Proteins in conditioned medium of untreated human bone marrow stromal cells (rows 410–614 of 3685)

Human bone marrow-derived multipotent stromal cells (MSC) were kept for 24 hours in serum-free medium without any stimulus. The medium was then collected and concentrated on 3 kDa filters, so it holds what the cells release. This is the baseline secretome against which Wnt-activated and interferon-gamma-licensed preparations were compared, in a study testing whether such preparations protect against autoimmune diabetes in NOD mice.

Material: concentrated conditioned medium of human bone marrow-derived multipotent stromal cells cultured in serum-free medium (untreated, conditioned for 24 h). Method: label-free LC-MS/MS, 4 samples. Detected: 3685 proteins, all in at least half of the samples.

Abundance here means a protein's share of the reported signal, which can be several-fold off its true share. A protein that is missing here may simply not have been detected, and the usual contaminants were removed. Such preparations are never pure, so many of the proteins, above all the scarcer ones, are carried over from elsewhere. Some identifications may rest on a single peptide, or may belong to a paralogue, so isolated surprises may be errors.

gene	protein name	share (%)	annotated in
PRNP	Major prion protein	0.034	cell membrane and Golgi
PLAT	Tissue-type plasminogen activator	0.034	secreted and extracellular space
ALCAM	CD166 antigen	0.034	cell membrane and cell projection
EMP3	Epithelial membrane protein 3	0.034	membrane
HNRNPAB	Heterogeneous nuclear ribonucleoprotein A/B	0.033	nucleus and cytoplasm
RAET1G/ULBP2/RAET1L	UL-16 binding protein 5	0.033	cell membrane and endoplasmic reticulum
ATP5F1B	ATP synthase F(1) complex subunit beta, mitochondrial	0.033	mitochondrion
PGLS	6-phosphogluconolactonase	0.033	cytoplasm
UBE2L3/UBE2L5	Ubiquitin-conjugating enzyme E2 L3	0.033	nucleus and cytoplasm
NAP1L1	Nucleosome assembly protein 1-like 1	0.033	nucleus and melanosome
PAM	Peptidyl-glycine alpha-amidating monooxygenase	0.033	cytoplasmic vesicle and secretory vesicle membrane
IL6	Interleukin-6	0.033	secreted
SKP1	S-phase kinase-associated protein 1	0.033	
RPL4	Large ribosomal subunit protein uL4	0.033	cytoplasm
RAN	GTP-binding nuclear protein Ran	0.033	nucleus and cytoplasm
RPS3A	Small ribosomal subunit protein eS1	0.033	cytoplasm and nucleus
ANP32B	Acidic leucine-rich nuclear phosphoprotein 32 family member B	0.032	nucleus and cytoplasm
ERP29	Endoplasmic reticulum resident protein 29	0.032	endoplasmic reticulum and melanosome
PPIC	Peptidyl-prolyl cis-trans isomerase C	0.032	cytoplasm
AP2A1	AP-2 complex subunit alpha-1	0.032	cell membrane and membrane
PSME1	Proteasome activator complex subunit 1	0.032	
H2AC11/H2AC18/H2AC20/…	Histone H2A type 1	0.032	nucleus and chromosome
FKBP3	Peptidyl-prolyl cis-trans isomerase FKBP3	0.032	nucleus
MXRA8	Matrix remodeling-associated protein 8	0.032	cell membrane and cell junction
CSTB	Cystatin-B	0.032	cytoplasm and nucleus
GSR	Glutathione reductase, mitochondrial	0.032	mitochondrion and cytoplasm
NACA	Nascent polypeptide-associated complex subunit alpha	0.032	cytoplasm and nucleus
SGSH	N-sulphoglucosamine sulphohydrolase	0.032	lysosome
RPS23	Small ribosomal subunit protein uS12	0.032	cytoplasm and cytosol
ATP6AP1	V-type proton ATPase subunit S1	0.032	endoplasmic reticulum and cytoplasmic vesicle
RPL7A	Large ribosomal subunit protein eL8	0.032	cytoplasm
IFI30	Gamma-interferon-inducible lysosomal thiol reductase	0.032	secreted and lysosome
ACTBL2	Beta-actin-like protein 2	0.032	cytoplasm and cytoskeleton
UBE2D3/UBE2D2	Ubiquitin-conjugating enzyme E2 D3	0.031	cell membrane and endosome membrane
PFN2	Profilin-2	0.031	cytoplasm and cytoskeleton
CCT5	T-complex protein 1 subunit epsilon	0.031	cytoplasm and cytoskeleton
ANP32CP/ANP32A	Putative uncharacterized protein ANP32CP	0.031	
UBA1	Ubiquitin-like modifier-activating enzyme 1	0.031	cytoplasm and mitochondrion
FHL2	Four and a half LIM domains protein 2	0.031	cytoplasm and nucleus
PSMD2	26S proteasome non-ATPase regulatory subunit 2	0.031	
CHID1	Chitinase domain-containing protein 1	0.031	secreted and lysosome
PPP1CB	Serine/threonine-protein phosphatase PP1-beta catalytic subunit	0.031	cytoplasm and nucleus
HLA-B/HLA-A	HLA class I histocompatibility antigen, B alpha chain	0.031	cell membrane and endoplasmic reticulum
B4GAT1	Beta-1,4-glucuronyltransferase 1	0.031	Golgi
BANF1	Barrier-to-autointegration factor	0.03	nucleus and chromosome
SRM	Spermidine synthase	0.03	
SH3BGRL	Adapter SH3BGRL	0.03	cytoplasm and cytosol
PRDX5	Peroxiredoxin-5, mitochondrial	0.03	mitochondrion and cytoplasm
DDX39B	Spliceosome RNA helicase DDX39B	0.03	nucleus and cytoplasm
PRCP	Lysosomal Pro-X carboxypeptidase	0.03	lysosome
PRMT1	Protein arginine N-methyltransferase 1	0.03	nucleus and nucleoplasm
RPL5	Large ribosomal subunit protein uL18	0.03	cytoplasm and nucleus
NID1	Nidogen-1	0.03	secreted and extracellular space
TARS3/TARS1	Threonine--tRNA ligase 2, cytoplasmic	0.03	cytoplasm and nucleus
PLAU	Urokinase-type plasminogen activator	0.03	secreted
GGH	Gamma-glutamyl hydrolase	0.03	secreted and extracellular space
SNRPD3	Small nuclear ribonucleoprotein Sm D3	0.03	cytoplasm and cytosol
AKR1C3	Aldo-keto reductase family 1 member C3	0.03	cytoplasm
C4BPA	C4b-binding protein alpha chain	0.03	secreted
DCTN2	Dynactin subunit 2	0.03	cytoplasm and cytoskeleton
GALNT2	Polypeptide N-acetylgalactosaminyltransferase 2	0.03	Golgi and secreted
SEC23A	Protein transport protein Sec23A	0.03	cytoplasmic vesicle and copii-coated vesicle membrane
PABPC1/PABPC1L	Polyadenylate-binding protein 1	0.029	cytoplasm and stress granule
ANGPTL4	Angiopoietin-related protein 4	0.029	secreted and extracellular space
IPO5	Importin-5	0.029	cytoplasm and nucleus
PSMB3	Proteasome subunit beta type-3	0.029	cytoplasm and nucleus
DPYSL3	Dihydropyrimidinase-related protein 3	0.029	cytoplasm and cell projection
CRTAP	Cartilage-associated protein	0.029	secreted and extracellular space
GLRX3	Glutaredoxin-3	0.029	cytoplasm and cytosol
AEBP1	Adipocyte enhancer-binding protein 1	0.029	secreted and cytoplasm
TNC	Tenascin	0.029	secreted and extracellular space
AHSA1	Activator of 90 kDa heat shock protein ATPase homolog 1	0.029	cytoplasm and cytosol
TLN1	Talin-1	0.029	cell projection and ruffle membrane
RCN2	Reticulocalbin-2	0.029	endoplasmic reticulum
PTGES3	Prostaglandin E synthase 3	0.028	cytoplasm
RPS24	Small ribosomal subunit protein eS24	0.028	cytoplasm and nucleus
ERP44	Endoplasmic reticulum resident protein 44	0.028	endoplasmic reticulum
CAST	Calpastatin	0.028	
RAP1A/RAP1B	Ras-related protein Rap-1A	0.028	cell membrane and cytoplasm
CAPN2	Calpain-2 catalytic subunit	0.028	cytoplasm and cell membrane
UBE2V2	Ubiquitin-conjugating enzyme E2 variant 2	0.028	
ITGA2	Integrin alpha-2	0.028	membrane
VAT1	Synaptic vesicle membrane protein VAT-1 homolog	0.028	cytoplasm and mitochondrion
IDH1	Isocitrate dehydrogenase [NADP] cytoplasmic	0.028	cytoplasm and cytosol
NUDT5	ADP-sugar pyrophosphatase	0.028	nucleus
RPL15	Large ribosomal subunit protein eL15	0.028	cytoplasm
PGM3	Phosphoacetylglucosamine mutase	0.028	
DDT/DDTL	D-dopachrome decarboxylase	0.028	cytoplasm
GSS	Glutathione synthetase	0.028	
P4HA1	Prolyl 4-hydroxylase subunit alpha-1	0.028	endoplasmic reticulum
HSPA13	Heat shock 70 kDa protein 13	0.028	microsome and endoplasmic reticulum
RPL24	Large ribosomal subunit protein eL24	0.028	cytoplasm
RPL13	Large ribosomal subunit protein eL13	0.028	cytoplasm
NEDD8	Ubiquitin-like protein NEDD8	0.028	nucleus
ABHD14B	Putative protein-lysine deacylase ABHD14B	0.028	cytoplasm and nucleus
TUBB6/TUBB3	Tubulin beta-6 chain	0.027	cytoplasm and cytoskeleton
PSMD9	26S proteasome non-ATPase regulatory subunit 9	0.027	
MANF	Mesencephalic astrocyte-derived neurotrophic factor	0.027	secreted and endoplasmic reticulum
NUTF2	Nuclear transport factor 2	0.027	cytoplasm and cytosol
RPL26/RPL26L1	Large ribosomal subunit protein uL24	0.027	cytoplasm
CNPY2	Protein canopy homolog 2	0.027	endoplasmic reticulum
VPS26A	Vacuolar protein sorting-associated protein 26A	0.027	cytoplasm and endosome membrane
RPL13A/RPL13AP3	Large ribosomal subunit protein uL13	0.027	cytoplasm
RAC1/RAC2/RAC3	Ras-related C3 botulinum toxin substrate 1	0.027	cell membrane and melanosome
DDB1	DNA damage-binding protein 1	0.027	cytoplasm and nucleus
CAPZA2	F-actin-capping protein subunit alpha-2	0.027	
TIMP3	Metalloproteinase inhibitor 3	0.026	secreted and extracellular space
EXT1	Exostosin-1	0.026	Golgi and endoplasmic reticulum
GNPTG	N-acetylglucosamine-1-phosphotransferase subunit gamma	0.026	secreted and Golgi
CNN2	Calponin-2	0.026	
SERBP1	SERPINE1 mRNA-binding protein 1	0.026	cytoplasm and nucleus
RNH1	Ribonuclease inhibitor	0.026	cytoplasm and nucleus
PAMR1	Inactive serine protease PAMR1	0.026	secreted
SNRPD2	Small nuclear ribonucleoprotein Sm D2	0.026	cytoplasm and cytosol
P3H1	Prolyl 3-hydroxylase 1	0.026	endoplasmic reticulum and secreted
RSU1	Ras suppressor protein 1	0.026	
SND1	Staphylococcal nuclease domain-containing protein 1	0.026	cytoplasm and nucleus
RPS11	Small ribosomal subunit protein uS17	0.026	cytoplasm and nucleus
HINT1	Adenosine 5'-monophosphoramidase HINT1	0.026	cytoplasm and nucleus
BSG	Basigin	0.026	melanosome and cell membrane
EXTL2	Exostosin-like 2	0.026	endoplasmic reticulum and secreted
SEPTIN11/SEPTIN6/SEPTIN8	Septin-11	0.026	cytoplasm and cytoskeleton
ADAM12	Disintegrin and metalloproteinase domain-containing protein 12	0.026	cell membrane and secreted
RPL30	Large ribosomal subunit protein eL30	0.026	cytoplasm
FUS	RNA-binding protein FUS	0.026	nucleus
GOT2	Aspartate aminotransferase, mitochondrial	0.026	mitochondrion and cell membrane
MTPN	Myotrophin	0.026	cytoplasm and nucleus
SRSF1	Serine/arginine-rich splicing factor 1	0.026	cytoplasm and nucleus
FBLN5	Fibulin-5	0.026	secreted and extracellular space
CCT6A	T-complex protein 1 subunit zeta	0.025	cytoplasm
ATOX1	Copper transport protein ATOX1	0.025	
RARRES1	Retinoic acid receptor responder protein 1	0.025	membrane and secreted
CA12	Carbonic anhydrase 12	0.025	membrane and cell membrane
SIL1	Nucleotide exchange factor SIL1	0.025	endoplasmic reticulum
CNDP2	Cytosolic non-specific dipeptidase	0.025	cytoplasm
PA2G4	Proliferation-associated protein 2G4	0.025	cytoplasm and nucleus
SPP1	Osteopontin	0.025	secreted
DPP3	Dipeptidyl peptidase 3	0.025	cytoplasm and cytosol
RBBP7	Histone-binding protein RBBP7	0.025	nucleus
GARS1	Glycine--tRNA ligase	0.025	cytoplasm and cell projection
TP53I3	Quinone oxidoreductase PIG3	0.025	
ATP1A1	Sodium/potassium-transporting ATPase subunit alpha-1	0.025	cell membrane and basolateral cell membrane
PSG6/PSG9/PSG4	Pregnancy-specific beta-1-glycoprotein 6	0.025	secreted
TUT4	Terminal uridylyltransferase 4	0.025	nucleus and cytoplasm
UGP2	UTP--glucose-1-phosphate uridylyltransferase	0.025	cytoplasm
CTSA	Lysosomal protective protein	0.025	lysosome
EIF6	Eukaryotic translation initiation factor 6	0.025	cytoplasm and nucleus
LTA4H	Leukotriene A-4 hydrolase	0.025	cytoplasm
CD81	CD81 antigen	0.025	cell membrane and basolateral cell membrane
RPL18A	Large ribosomal subunit protein eL20	0.024	cytoplasm
SRSF2/SRSF8	Serine/arginine-rich splicing factor 2	0.024	nucleus and nucleoplasm
NEGR1	Neuronal growth regulator 1	0.024	cell membrane
CYCS	Cytochrome c	0.024	mitochondrion
ESD	S-formylglutathione hydrolase	0.024	cytoplasm and cytoplasmic vesicle
BTD	Biotinidase	0.024	secreted and extracellular space
FKBP7	Peptidyl-prolyl cis-trans isomerase FKBP7	0.024	endoplasmic reticulum
PPA2	Inorganic pyrophosphatase 2, mitochondrial	0.024	mitochondrion
ENPP2	Autotaxin	0.024	secreted
ITM2B	Integral membrane protein 2B	0.024	Golgi and cell membrane
OTUB1	Ubiquitin thioesterase OTUB1	0.024	cytoplasm
PDCD5	Programmed cell death protein 5	0.024	
REXO2	Oligoribonuclease, mitochondrial	0.024	mitochondrion and cytoplasm
ARPC1A	Actin-related protein 2/3 complex subunit 1A	0.024	cytoplasm and cytoskeleton
SRSF6/SRSF4	Serine/arginine-rich splicing factor 6	0.024	nucleus
FUCA2	Plasma alpha-L-fucosidase	0.024	secreted
MANBA	Beta-mannosidase	0.024	lysosome
UCHL3	Ubiquitin carboxyl-terminal hydrolase isozyme L3	0.023	cytoplasm
EMILIN1	EMILIN-1	0.023	secreted and extracellular space
FTH1	Ferritin heavy chain	0.023	cytoplasm and lysosome
ERO1A	ERO1-like protein alpha	0.023	endoplasmic reticulum and Golgi
APMAP	Adipocyte plasma membrane-associated protein	0.023	membrane
CD109	CD109 antigen	0.023	cell membrane
RPL29	Large ribosomal subunit protein eL29	0.023	cytoplasm
DYNLRB1	Dynein light chain roadblock-type 1	0.023	cytoplasm and cytoskeleton
TUBB3	Tubulin beta-3 chain	0.022	cytoplasm and cytoskeleton
RPS25	Small ribosomal subunit protein eS25	0.022	cytoplasm
FH	Fumarate hydratase, mitochondrial	0.022	mitochondrion and cytoplasm
EFHD2	EF-hand domain-containing protein D2	0.022	membrane raft
TFG	Protein TFG	0.022	endoplasmic reticulum
UBQLN1	Ubiquilin-1	0.022	cytoplasm and nucleus
ILF3/STRBP	Interleukin enhancer-binding factor 3	0.022	nucleus and nucleolus
TFPI	Tissue factor pathway inhibitor	0.022	secreted and microsome membrane
ELOB	Elongin-B	0.022	nucleus
MVP	Major vault protein	0.022	cytoplasm and nucleus
APEH	Acylamino-acid-releasing enzyme	0.022	cytoplasm
USP14	Ubiquitin carboxyl-terminal hydrolase 14	0.022	cytoplasm and cell membrane
LGMN	Legumain	0.022	lysosome
EIF4B	Eukaryotic translation initiation factor 4B	0.021	
CCT2	T-complex protein 1 subunit beta	0.021	cytoplasm
TGFB2	Transforming growth factor beta-2 proprotein	0.021	secreted and extracellular space
CAPRIN1	Caprin-1	0.021	cytoplasm and cytoplasmic ribonucleoprotein granule
DNAJB11	DnaJ homolog subfamily B member 11	0.021	endoplasmic reticulum
GNG12	Guanine nucleotide-binding protein G(I)/G(S)/G(O) subunit gamma-12	0.021	cell membrane
MAPRE1	Microtubule-associated protein RP/EB family member 1	0.021	cytoplasm and cytoskeleton
HSPA9	Stress-70 protein, mitochondrial	0.021	mitochondrion and nucleus
AP2M1	AP-2 complex subunit mu	0.021	cell membrane and membrane
PTGDS	Prostaglandin-H2 D-isomerase	0.021	rough endoplasmic reticulum and nucleus
RPL8	Large ribosomal subunit protein uL2	0.021	cytoplasm
EIF4H	Eukaryotic translation initiation factor 4H	0.021	cytoplasm and perinuclear region
TPM2	Tropomyosin beta chain	0.021	cytoplasm and cytoskeleton
CDH11	Cadherin-11	0.021	cell membrane
DKK3	Dickkopf-related protein 3	0.021	secreted
SUB1	Activated RNA polymerase II transcriptional coactivator p15	0.021	nucleus
PDLIM5	PDZ and LIM domain protein 5	0.021	postsynaptic density and presynapse
PLBD2	Putative phospholipase B-like 2	0.02	lysosome